Aedes aegypti 5567322 Citrate transport protein

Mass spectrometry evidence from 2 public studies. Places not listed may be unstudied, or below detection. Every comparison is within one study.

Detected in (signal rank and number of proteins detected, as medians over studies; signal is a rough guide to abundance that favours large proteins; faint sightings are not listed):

• testis (Aedes aegypti with Wolbachia pipientis): rank 380 of 2400 (1 study)
• midgut: rank 1100 of 2900 (1 study)

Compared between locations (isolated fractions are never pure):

• Aedes aegypti | early embryo vs testis | quantified only in testis (n=3)